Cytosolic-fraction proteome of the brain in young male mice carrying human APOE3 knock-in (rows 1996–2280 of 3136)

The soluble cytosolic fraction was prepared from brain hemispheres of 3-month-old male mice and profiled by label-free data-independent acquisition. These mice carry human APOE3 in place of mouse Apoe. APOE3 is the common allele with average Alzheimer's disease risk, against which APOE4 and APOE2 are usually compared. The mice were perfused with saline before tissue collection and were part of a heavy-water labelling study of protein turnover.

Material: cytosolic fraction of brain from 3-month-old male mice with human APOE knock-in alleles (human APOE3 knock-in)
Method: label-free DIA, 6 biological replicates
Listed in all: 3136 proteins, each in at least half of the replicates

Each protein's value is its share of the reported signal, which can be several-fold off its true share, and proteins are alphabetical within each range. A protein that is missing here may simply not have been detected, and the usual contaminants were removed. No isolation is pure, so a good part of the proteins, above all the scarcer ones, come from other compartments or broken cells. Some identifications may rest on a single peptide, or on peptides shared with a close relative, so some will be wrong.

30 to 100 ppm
Abhd11
Abraxas2
Acadvl
Acbd3
Acsl3
Actr10
Adh1
Agpat1
Akt1
Akt2
Alg2
Amdhd2
Amer2
Ank1
Ank3
Ap3m1
Apba2
Apbb1
Arhgap32
Arhgap44
Armc1
Arpp19
Arsa
Asah1
Atg2b
Atg5
Atp6ap2
Babam1
Bcap31
Becn1
Brcc3
Bsdc1
Bsg
Btf3
C2cd2l
Cacna2d1
Cad
Camsap3
Cat
Ccdc177
Ccdc43
Cd200
Cda
Cdc42bpb
Cdkn1b
Ces1c
Cfap418
Chat
Chl1
Chmp5
Cirbp
Clasp1
Clybl
Cnksr2
Cnpy3
Cope
Copg2
Cops7b
Copz1
Cox4i1
Cpped1
Crat
Crbn
Csnk1d
Dazap1
Dbt
Dcaf7
Dctn3
Dcxr
Decr1
Dek
Dgkh
Dgki
Dgkq
Dhx9
Dlg3
Dmwd
Dnajc7
Dpp7
Dpp9
Dtna
Dus3l
Edf1
Eef1e1
Efl1
Ehd4
Eif2b2
Eif3j1
Elp4
Eml4
Ergic1
Evl
Exoc1
Exoc4
Exoc8
F8a1
Faf1
Fahd1
Fam114a2
Fdxr
Fis1
Fry
Fuom
Fxn
Fxr1
G3bp1
Gabarapl1
Gale
Gcat
Gfap
Gfm1
Gga3
Ggt7
Gk
Gng3
Gpsm1
Gria2
Gstk1
Gstt1
Gtpbp1
Hace1
Hddc2
Hdhd3
Hectd1
Hid1
Hkdc1
Hmgb2
Hnrnpc
Hnrnph1
Hsd17b11
Hsdl2
Htatsf1
Htra2
Inf2
Ipo4
Iqgap1
Isca1
Katnb1
Kif3a
Kpna6
Krt8
Lactb2
Lamp2
Lamtor5
Lgi1
Lmcd1
Lrrc59
Lsm2
Map2k5
Mapk9
Matk
Matr3
Mccc2
Mcee
Mgll
Mlf2
Mri1
Mtmr1
Mtmr2
Mvd
Naa15
Naa50
Nap1l5
Ndufs1
Ndufs3
Nedd4
Nedd4l
Nipsnap3b
Nol3
Nrip2
Nrxn1
Nrxn3
Nt5c3b
Nt5m
Nucb1
Nucb2
Nudt14
Nudt16
Osbp
Osgep
Pacs2
Papss1
Pdk2
Pdlim1
Pdlim5
Pef1
Pgrmc2
Phka1
Pi4ka
Pitpnb
Pitpnc1
Pla2g15
Plch2
Pls1
Pmpca
Ppat
Ppfia2
Ppip5k1
Ppp1r1a
Ppp6r2
Ppp6r3
Prdx4
Prkaa1
Prkar1b
Prkci
Prrc2c
Psd
Pten
Ptges3
Rab23
Rab8a
Rab8b
Rab9a
Ranbp9
Rangap1
Rap2a
Rbfox1
Reps2
Rhob
Ric8a
Rilpl1
Rimoc1
Rnf123
Rpn2
Rps15
Rps6ka5
S100a5
Scly
Scrn2
Sdhb
Sec24a
Sh2b1
Sirt5
Skic8
Slc27a4
Slc2a1
Snrk
Snrpd2
Snrpg
Snx30
Spon1
Srgap3
Srrt
Supt5h
Syngap1
Tfrc
Tial1
Tmed10
Tmed9
Tmx3
Tnik
Tns3
Tpmt
Trappc11
Trappc2l
Trappc5
Trim9
Trio
Trp53i11
Tsfm
Tsg101
Txndc5
Ube2h
Ube2z
Ube4b
Ubxn7
Uck1
Usp10
Usp47
Vac14
Vbp1
Vdac3
Vps13c
Vps36
Vps50
Vta1
Wasf3
Wdr11
Wdr26
Wipf2
Yrdc
Zbtb8os
Zer1
Zfyve1
Zzef1